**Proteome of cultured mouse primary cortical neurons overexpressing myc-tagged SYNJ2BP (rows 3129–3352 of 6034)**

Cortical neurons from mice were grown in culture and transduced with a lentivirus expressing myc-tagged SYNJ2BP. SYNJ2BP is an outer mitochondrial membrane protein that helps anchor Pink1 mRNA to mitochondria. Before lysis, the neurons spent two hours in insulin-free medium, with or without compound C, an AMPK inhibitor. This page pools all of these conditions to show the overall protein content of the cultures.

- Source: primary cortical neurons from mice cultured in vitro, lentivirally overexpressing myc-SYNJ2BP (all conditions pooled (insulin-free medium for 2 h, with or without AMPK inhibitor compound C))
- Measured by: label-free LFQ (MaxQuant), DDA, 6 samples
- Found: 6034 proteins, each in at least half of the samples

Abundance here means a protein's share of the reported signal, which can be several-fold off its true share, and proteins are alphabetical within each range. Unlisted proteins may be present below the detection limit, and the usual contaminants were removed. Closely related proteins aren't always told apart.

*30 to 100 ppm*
- Alpha/beta hydrolase domain-containing protein 17C (Abhd17c)
- Malonate--CoA ligase ACSF3, mitochondrial (Acsf3)
- Mitochondrial inner membrane m-AAA protease component AFG3L1 (Afg3l1)
- Arf-GAP with GTPase, ANK repeat and PH domain-containing protein 2 (Agap2)
- AH receptor-interacting protein (Aip)
- RAC-gamma serine/threonine-protein kinase (Akt3)
- Delta-aminolevulinic acid dehydratase (Alad)
- Alpha-1,2-mannosyltransferase ALG9 (Alg9)
- Anaphase-promoting complex subunit 1 (Anapc1)
- Anaphase-promoting complex subunit 2 (Anapc2)
- Anaphase-promoting complex subunit 5 (Anapc5)
- AP-3 complex subunit beta-1 (Ap3b1)
- ADP-ribosylation factor GTPase-activating protein 1 (Arfgap1)
- Arfaptin-2 (Arfip2)
- Rho GDP-dissociation inhibitor 2 (Arhgdib)
- Rho guanine nucleotide exchange factor 12 (Arhgef12)
- Rho guanine nucleotide exchange factor 2 (Arhgef2)
- ADP-ribosylation factor-like protein 2 (Arl2)
- Attractin (Atrn)
- Ataxin-2 (Atxn2)
- Beta-secretase 1 (Bace1)
- Dual E2 ubiquitin-conjugating enzyme/E3 ubiquitin-protein ligase BIRC6 (Birc6)
- UPF0696 protein C11orf68 homolog (Bles03)
- Protein BUD31 homolog (Bud31)
- Voltage-dependent calcium channel subunit alpha-2/delta-2 (Cacna2d2)
- Calmodulin-regulated spectrin-associated protein 2 (Camsap2)
- Mitochondrial potassium channel (Ccdc51)
- Cyclin-K (Ccnk)
- Vacuolar fusion protein CCZ1 homolog (Ccz1)
- CDK5 regulatory subunit-associated protein 3 (Cdk5rap3)
- Charged multivesicular body protein 2a (Chmp2a)
- Creatine kinase M-type (Ckm)
- Dual specificity protein kinase CLK4 (Clk4/Clk1)
- Cannabinoid receptor 1 (Cnr1)
- Coilin (Coil)
- COMM domain-containing protein 3 (Commd3)
- Cytochrome c oxidase subunit 7B, mitochondrial (Cox7b)
- Cleavage and polyadenylation specificity factor subunit 3 (Cpsf3)
- Protein disulfide isomerase Creld2 (Creld2)
- Cartilage acidic protein 1 (Crtac1)
- Casein kinase I isoform gamma-3 (Csnk1g3)
- Cleavage stimulation factor subunit 1 (Cstf1)
- Lysosomal protective protein (Ctsa)
- Pre-mRNA-splicing factor CWC22 homolog (Cwc22)
- Dihydrofolate reductase (Dhfr)
- ATP-dependent DNA/RNA helicase DHX36 (Dhx36)
- Putative ATP-dependent RNA helicase DHX57 (Dhx57)
- Distal membrane-arm assembly complex protein 1 (Dmac1)
- ATP synthase subunit s, mitochondrial (Dmac2l)
- DNA methyltransferase 1-associated protein 1 (Dmap1)
- DnaJ homolog subfamily A member 4 (Dnaja4)
- DnaJ homolog subfamily B member 12 (Dnajb12)
- Zinc finger protein DPF3 (Dpf3)
- Protein Dr1 (Dr1)
- Probable E3 ubiquitin-protein ligase DTX3 (Dtx3)
- Thymidylate kinase (Dtymk)
- tRNA-dihydrouridine(47) synthase [NAD(P)(+)]-like (Dus3l)
- Deoxyuridine 5'-triphosphate nucleotidohydrolase (Dut)
- Early endosome antigen 1 (Eea1)
- Eukaryotic translation initiation factor 2A (Eif2a)
- Echinoderm microtubule-associated protein-like 2 (Eml2)
- Enolase-phosphatase E1 (Enoph1)
- Fatty-acid amide hydrolase 1 (Faah)
- FAS-associated factor 1 (Faf1)
- Protein FAM219A (Fam219a)
- F-box only protein 21 (Fbxo21)
- NADPH:adrenodoxin oxidoreductase, mitochondrial (Fdxr)
- Acidic fibroblast growth factor intracellular-binding protein (Fibp)
- Glutamate decarboxylase 1 (Gad1)
- GDP-L-fucose synthase (Gfus)
- ADP-ribosylation factor-binding protein GGA3 (Gga3)
- Golgi SNAP receptor complex member 2 (Gosr2)
- GRAM domain-containing protein 4 (Gramd4)
- Metabotropic glutamate receptor 3 (Grm3)
- Maleylacetoacetate isomerase (Gstz1)
- 3-hydroxy-3-methylglutaryl-coenzyme A reductase (Hmgcr)
- (3R)-3-hydroxyacyl-CoA dehydrogenase (Hsd17b8)
- Heat shock 70 kDa protein 14 (Hspa14)
- Heat shock 70 kDa protein 4L (Hspa4l)
- Huntingtin-interacting protein K (Hypk)
- Iron-sulfur cluster assembly factor IBA57, mitochondrial (Iba57)
- Probable E3 ubiquitin-protein ligase IRF2BPL (Irf2bpl)
- Iron-sulfur cluster assembly enzyme ISCU (Iscu)
- Kalirin (Kalrn)
- Chromosome-associated kinesin KIF4 (Kif4)
- Leucyl-cystinyl aminopeptidase (Lnpep)
- Low-density lipoprotein receptor-related protein 1B (Lrp1b)
- Volume-regulated anion channel subunit LRRC8A (Lrrc8a)
- Protein LSM14 homolog A (Lsm14a)
- Leucine zipper transcription factor-like protein 1 (Lztfl1)
- Melanoma-associated antigen D1 (Maged1)
- RNA-binding protein MEX3D (Mex3d)
- E3 ubiquitin-protein ligase MGRN1 (Mgrn1)
- Melanoma inhibitory activity protein 2 (Mia2)
- [F-actin]-monooxygenase MICAL3 (Mical3)
- Methylmalonic aciduria type A homolog, mitochondrial (Mmaa)
- MMS19 nucleotide excision repair protein homolog (Mms19)
- Protein MON2 homolog (Mon2)
- Mannose-6-phosphate isomerase (Mpi)
- MAGUK p55 subfamily member 2 (Mpp2)
- Large ribosomal subunit protein uL30m (Mrpl30)
- Large ribosomal subunit protein bL34m (Mrpl34)
- Large ribosomal subunit protein mL52 (Mrpl52)
- Large ribosomal subunit protein mL54 (Mrpl54)
- Large ribosomal subunit protein mL55 (Mrpl55)
- Small ribosomal subunit protein uS12m (Mrps12)
- Nicotinamide phosphoribosyltransferase (Nampt)
- NADH dehydrogenase [ubiquinone] 1 alpha subcomplex assembly factor 4 (Ndufaf4)
- Neurexin-3 (Nrxn3)
- Cytosolic 5'-nucleotidase 3A (Nt5c3a)
- Nucleoporin NUP188 (Nup188)
- Nuclear pore complex protein Nup88 (Nup88)
- NTF2-related export protein 1 (Nxt1/Nxt2)
- Noelin (Olfm1)
- Phosphofurin acidic cluster sorting protein 2 (Pacs2)
- RNA polymerase II-associated factor 1 homolog (Paf1)
- Serine/threonine-protein kinase PAK 6 (Pak6)
- Protocadherin 9 (Pcdh9)
- Protein RRP5 homolog (Pdcd11)
- Pyruvate dehydrogenase phosphatase regulatory subunit, mitochondrial (Pdpr)
- GPI-N-acetylgalactosamine transferase PGAP4 (Pgap4)
- Glucose 1,6-bisphosphate synthase (Pgm2l1)
- Polyhomeotic-like protein 2 (Phc2)
- Lysine-specific demethylase PHF2 (Phf2)
- Phosphatidylinositol 4-kinase alpha (Pi4ka)
- GPI-anchor transamidase (Pigk)
- Phosphatidylinositol 5-phosphate 4-kinase type-2 alpha (Pip4k2a)
- Phosphatidylserine decarboxylase proenzyme, mitochondrial (Pisd)
- Lysosomal phospholipase A and acyltransferase (Pla2g15)
- DNA-directed RNA polymerase II subunit RPB7 (Polr2g)
- DNA-directed RNA polymerase II subunit RPB11 (Polr2j)
- POU domain, class 3, transcription factor 3 (Pou3f3)
- Protein phosphatase 1L (Ppm1l)
- 5'-AMP-activated protein kinase subunit beta-1 (Prkab1)
- Protein PRRC1 (Prrc1)
- Protein PRRC2A (Prrc2a)
- PH and SEC7 domain-containing protein 2 (Psd2)
- Proteasome activator complex subunit 3 (Psme3)
- Proteasome assembly chaperone 1 (Psmg1)
- Phosphatidylserine synthase 2 (Ptdss2)
- Tyrosine-protein phosphatase non-receptor type 9 (Ptpn9)
- Receptor-type tyrosine-protein phosphatase gamma (Ptprg)
- Transcriptional activator protein Pur-alpha (Pura)
- Partner of Y14 and mago (Pym1)
- Rab11 family-interacting protein 5 (Rab11fip5)
- Prenylated Rab acceptor protein 1 (Rabac1)
- Geranylgeranyl transferase type-2 subunit alpha (Rabggta)
- Ral GTPase-activating protein subunit beta (Ralgapb)
- Serine hydrolase RBBP9 (Rbbp9)
- RNA binding protein fox-1 homolog 1 (Rbfox1)
- RNA-binding protein 5 (Rbm5)
- Retinol dehydrogenase 13 (Rdh13)
- RalBP1-associated Eps domain-containing protein 1 (Reps1)
- Reticulophagy regulator 3 (Retreg3)
- Large ribosomal subunit protein uL30-like 1 (Rpl7l1)
- Ribonucleoside-diphosphate reductase large subunit (Rrm1)
- SR-related and CTD-associated factor 4 (Scaf4)
- SR-related and CTD-associated factor 8 (Scaf8)
- Succinate dehydrogenase assembly factor 4, mitochondrial (Sdhaf4)
- Seizure 6-like protein (Sez6l)
- Small glutamine-rich tetratricopeptide repeat-containing protein beta (Sgtb)
- SH3 domain-containing kinase-binding protein 1 (Sh3kbp1)
- Serine/threonine-protein kinase SIK3 (Sik3)
- Paired amphipathic helix protein Sin3a (Sin3a)
- Solute carrier family 12 member 9 (Slc12a9)
- Excitatory amino acid transporter 3 (Slc1a1)
- CMP-sialic acid transporter (Slc35a1)
- Slc35a4
- Solute carrier family 49 member 4 (Slc49a4)
- Electroneutral sodium bicarbonate exchanger 1 (Slc4a8)
- Slit homolog 1 protein (Slit1)
- SWI/SNF-related matrix-associated actin-dependent regulator of chromatin subfamily A member 2 (Smarca2)
- Structural maintenance of chromosomes protein 1B (Smc1b)
- Vacuolar-sorting protein SNF8 (Snf8)
- Sortilin (Sort1)
- Maspardin (Spg21)
- Splicing regulatory glutamine/lysine-rich protein 1 (Srek1)
- STAM-binding protein (Stambp)
- Serine/threonine-protein kinase 4 (Stk4)
- Steryl-sulfatase (Sts)
- Syntaxin-16 (Stx16)
- Sulfotransferase 4A1 (Sult4a1)
- ATP-dependent RNA helicase SUPV3L1, mitochondrial (Supv3l1)
- Serine/threonine-protein kinase TAO1 (Taok1)
- Transmembrane anterior posterior transformation protein 1 (Tapt1)
- Threonine--tRNA ligase 2, cytoplasmic (Tars3)
- Transducin beta-like protein 3 (Tbl3)
- Teneurin-1 (Tenm1)
- Testis-expressed protein 264 homolog (Tex264)
- Tuftelin-interacting protein 11 (Tfip11)
- THO complex subunit 5 homolog (Thoc5)
- Thymocyte nuclear protein 1 (Thyn1)
- Talin-1 (Tln1)
- Transmembrane and coiled-coil domains protein 1 (Tmcc1)
- Transmembrane protein 201 (Tmem201)
- Transmembrane protein 214 (Tmem214)
- Transmembrane protein 9B (Tmem9b)
- Torsin-1A (Tor1a)
- Trafficking protein particle complex subunit 1 (Trappc1)
- Trafficking protein particle complex subunit 6B (Trappc6b)
- TSC22 domain family protein 2 (Tsc22d2)
- Tetraspanin-13 (Tspan13)
- Tetratricopeptide repeat protein 1 (Ttc1)
- Tetratricopeptide repeat protein 9B (Ttc9b)
- Ubiquitin-conjugating enzyme E2 G2 (Ube2g2)
- Ubiquitin-protein ligase E3C (Ube3c)
- Ubiquitin-like protein 7 (Ubl7)
- UBX domain-containing protein 7 (Ubxn7)
- Protein unc-13 homolog A (Unc13a)
- Ubiquitin carboxyl-terminal hydrolase 15 (Usp15)
- Vesicle-associated membrane protein 3 (Vamp3)
- Vascular endothelial zinc finger 1 (Vezf1)
- Vacuolar ATPase assembly protein VMA22 (Vma22)
- Vacuolar protein-sorting-associated protein 36 (Vps36)
- WD repeat-containing protein 48 (Wdr48)
- ATPase WRNIP1 (Wrnip1)
- Pre-mRNA-splicing regulator WTAP (Wtap)
- Solute carrier family 53 member 1 (Xpr1)
- DNA repair protein XRCC1 (Xrcc1)
- YEATS domain-containing protein 4 (Yeats4)
- Zinc finger CCCH domain-containing protein 4 (Zc3h4)
- Zinc finger, MYND-type containing 8 (Zmynd8)
- Zinc finger protein 148 (Znf148)
- E3 ubiquitin-protein ligase ZNRF2 (Znrf2)